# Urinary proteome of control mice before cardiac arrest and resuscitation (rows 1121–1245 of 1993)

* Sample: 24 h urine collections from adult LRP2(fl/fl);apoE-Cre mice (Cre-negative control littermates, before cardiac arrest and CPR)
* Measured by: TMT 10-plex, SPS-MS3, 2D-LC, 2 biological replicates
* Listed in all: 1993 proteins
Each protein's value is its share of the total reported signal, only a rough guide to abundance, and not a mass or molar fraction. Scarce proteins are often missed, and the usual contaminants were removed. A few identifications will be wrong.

Ptprd (Receptor-type tyrosine-protein phosphatase delta): 4 ppm; Gpld1 (Phosphatidylinositol-glycan-specific phospholipase D): 4 ppm; Psmb5 (Proteasome subunit beta type-5): 4 ppm; Cenph (Centromere protein H): 4 ppm; Suox (Sulfite oxidase, mitochondrial): 3.9 ppm; Uap1l1 (UDP-N-acetylhexosamine pyrophosphorylase-like protein 1): 3.9 ppm; Fstl1 (Follistatin-related protein 1): 3.9 ppm; Bst1 (ADP-ribosyl cyclase/cyclic ADP-ribose hydrolase 2): 3.9 ppm; Stxbp2 (Syntaxin-binding protein 2): 3.9 ppm; Cd14 (Monocyte differentiation antigen CD14): 3.9 ppm; Nectin3 (Nectin-3): 3.9 ppm; Ccl8 (C-C motif chemokine 8): 3.9 ppm; Tcp1 (T-complex protein 1 subunit alpha): 3.9 ppm; Rad23b (UV excision repair protein RAD23 homolog B): 3.9 ppm; Rpl27 (Large ribosomal subunit protein eL27): 3.8 ppm; Msra (Mitochondrial peptide methionine sulfoxide reductase): 3.8 ppm; Tardbp (TAR DNA-binding protein 43): 3.8 ppm; Acox2 (Peroxisomal acyl-coenzyme A oxidase 2): 3.8 ppm; Ppwd1 (Peptidylprolyl isomerase domain and WD repeat-containing protein 1): 3.8 ppm; Fam3b (Protein FAM3B): 3.8 ppm; Hbb-b2 (Hemoglobin subunit beta-2): 3.8 ppm; Rhou (Rho-related GTP-binding protein RhoU): 3.8 ppm; Ndufa7 (NADH dehydrogenase [ubiquinone] 1 alpha subcomplex subunit 7): 3.8 ppm; Nme1 (Nucleoside diphosphate kinase A): 3.7 ppm; Cpa1 (Carboxypeptidase A1): 3.7 ppm; Nqo1 (NAD(P)H dehydrogenase [quinone] 1): 3.7 ppm; Thbs4 (Thrombospondin-4): 3.7 ppm; Ighm (Immunoglobulin heavy constant mu): 3.7 ppm; Fis1 (Mitochondrial fission 1 protein): 3.7 ppm.
Jup (Junction plakoglobin): 3.7 ppm; Aifm1 (Apoptosis-inducing factor 1, mitochondrial): 3.7 ppm; Ube2n (Ubiquitin-conjugating enzyme E2 N): 3.7 ppm; Suclg1 (Succinate--CoA ligase [ADP/GDP-forming] subunit alpha, mitochondrial): 3.7 ppm; Adgrg1 (Adhesion G-protein coupled receptor G1): 3.7 ppm; Lilrb4a (Leukocyte immunoglobulin-like receptor subfamily B member 4A): 3.7 ppm; Gipc2 (PDZ domain-containing protein GIPC2): 3.7 ppm; Atp6v0d1 (V-type proton ATPase subunit d 1): 3.7 ppm; Blvra (Biliverdin reductase A): 3.7 ppm; Kiaa0319l (Dyslexia-associated protein KIAA0319-like protein): 3.7 ppm; Tpd52 (Tumor protein D52): 3.7 ppm; Ywhaq (14-3-3 protein theta): 3.6 ppm; Pdzk1ip1 (PDZK1-interacting protein 1): 3.6 ppm; Acot8 (Acyl-coenzyme A thioesterase 8): 3.6 ppm; Lgals7 (Galectin-7): 3.6 ppm; Crk (Adapter molecule crk): 3.6 ppm; Hprt1 (Hypoxanthine-guanine phosphoribosyltransferase): 3.6 ppm; Rpl8 (Large ribosomal subunit protein uL2): 3.6 ppm; Bpnt2 (Golgi-resident adenosine 3',5'-bisphosphate 3'-phosphatase): 3.6 ppm; Nccrp1 (F-box only protein 50): 3.6 ppm; Gprc5c (G-protein coupled receptor family C group 5 member C): 3.6 ppm; Cthrc1 (Collagen triple helix repeat-containing protein 1): 3.6 ppm; Psmb2 (Proteasome subunit beta type-2): 3.5 ppm; Acnat1 (Acyl-coenzyme A amino acid N-acyltransferase 1): 3.5 ppm; Timm8a1 (Mitochondrial import inner membrane translocase subunit Tim8 A): 3.5 ppm; Hagh (Hydroxyacylglutathione hydrolase, mitochondrial): 3.5 ppm; Bsg (Basigin): 3.5 ppm; Rpl3 (Large ribosomal subunit protein uL3): 3.5 ppm; Acads (Short-chain specific acyl-CoA dehydrogenase, mitochondrial): 3.5 ppm.
Pitpna (Phosphatidylinositol transfer protein alpha isoform): 3.5 ppm; Man2a1 (Alpha-mannosidase 2): 3.5 ppm; Spp2 (Secreted phosphoprotein 24): 3.5 ppm; Ada (Adenosine deaminase): 3.5 ppm; Rplp0 (Large ribosomal subunit protein uL10): 3.5 ppm; Atp11a (Phospholipid-transporting ATPase IH): 3.5 ppm; Met (Hepatocyte growth factor receptor): 3.5 ppm; Ncam1 (Neural cell adhesion molecule 1): 3.5 ppm; Coro1c (Coronin-1C): 3.4 ppm; Cant1 (Soluble calcium-activated nucleotidase 1): 3.4 ppm; Ccn3 (CCN family member 3): 3.4 ppm; Slc22a7 (Solute carrier family 22 member 7): 3.4 ppm; Tmsb4x (Thymosin beta-4): 3.4 ppm; Nrp1 (Neuropilin-1): 3.4 ppm; Cox6c (Cytochrome c oxidase subunit 6C): 3.4 ppm; Zbtb7c (Zinc finger and BTB domain-containing protein 7C): 3.4 ppm; Txn2 (Thioredoxin, mitochondrial): 3.4 ppm; Wasf3 (Actin-binding protein WASF3): 3.4 ppm; Timm13 (Mitochondrial import inner membrane translocase subunit Tim13): 3.4 ppm; C1s1 (Complement C1s-1 subcomponent): 3.4 ppm; Pdxk (Pyridoxal kinase): 3.3 ppm; Calm4 (Calmodulin-4): 3.3 ppm; Clec14a (C-type lectin domain family 14 member A): 3.3 ppm; Fhl1 (Four and a half LIM domains protein 1): 3.3 ppm; Cog1 (Conserved oligomeric Golgi complex subunit 1): 3.3 ppm, found in 1 of 2; Psmb7 (Proteasome subunit beta type-7): 3.3 ppm; Psma3 (Proteasome subunit alpha type-3): 3.3 ppm; Ctla2a (Protein CTLA-2-alpha): 3.3 ppm; Npm1 (Nucleophosmin): 3.3 ppm.
Arpc2 (Actin-related protein 2/3 complex subunit 2): 3.3 ppm; Rap1b (Ras-related protein Rap-1b): 3.3 ppm; Pwwp3a (PWWP domain-containing DNA repair factor 3A): 3.3 ppm; Ap2b1 (AP-2 complex subunit beta): 3.3 ppm; Slc1a1 (Excitatory amino acid transporter 3): 3.3 ppm; Akr1c13 (Aldo-keto reductase family 1 member C13): 3.3 ppm; Dpp3 (Dipeptidyl peptidase 3): 3.3 ppm; Ly6e (Lymphocyte antigen 6E): 3.2 ppm; Nampt (Nicotinamide phosphoribosyltransferase): 3.2 ppm; Slc2a1 (Solute carrier family 2, facilitated glucose transporter member 1): 3.2 ppm; Pafah1b2 (Platelet-activating factor acetylhydrolase IB subunit alpha2): 3.2 ppm; Ndufs6 (NADH dehydrogenase [ubiquinone] iron-sulfur protein 6, mitochondrial): 3.2 ppm; Il1r1 (Interleukin-1 receptor type 1): 3.2 ppm; F10 (Coagulation factor X): 3.2 ppm; Insl3 (Insulin-like 3): 3.2 ppm; Pacsin2 (Protein kinase C and casein kinase substrate in neurons protein 2): 3.2 ppm; Pla2g1b (Phospholipase A2): 3.2 ppm; Cxcl12 (Stromal cell-derived factor 1): 3.2 ppm; Acox3 (Peroxisomal acyl-coenzyme A oxidase 3): 3.2 ppm; Pcmt1 (Protein-L-isoaspartate(D-aspartate) O-methyltransferase): 3.2 ppm; Hdhd2 (Haloacid dehalogenase-like hydrolase domain-containing protein 2): 3.2 ppm; Ddi2 (Protein DDI1 homolog 2): 3.2 ppm; Chd6 (Chromodomain-helicase-DNA-binding protein 6): 3.2 ppm; Myot (Myotilin): 3.2 ppm; Ephb2 (Ephrin type-B receptor 2): 3.2 ppm; Tmem30a (Cell cycle control protein 50A): 3.1 ppm; Jam3 (Junctional adhesion molecule C): 3.1 ppm; Papln (Papilin): 3.1 ppm; Slc6a20b (Sodium- and chloride-dependent transporter XTRP3B): 3.1 ppm.
Vapa (Vesicle-associated membrane protein-associated protein A): 3.1 ppm; Psmd4 (26S proteasome non-ATPase regulatory subunit 4): 3.1 ppm; Ptk7 (Inactive tyrosine-protein kinase 7): 3.1 ppm; Mipep (Mitochondrial intermediate peptidase): 3.1 ppm; Colec12 (Collectin-12): 3.1 ppm; Impa1 (Inositol monophosphatase 1): 3.1 ppm; Anp32a (Acidic leucine-rich nuclear phosphoprotein 32 family member A): 3.1 ppm; Tln1 (Talin-1): 3.1 ppm; Cpm (Carboxypeptidase M): 3.1 ppm.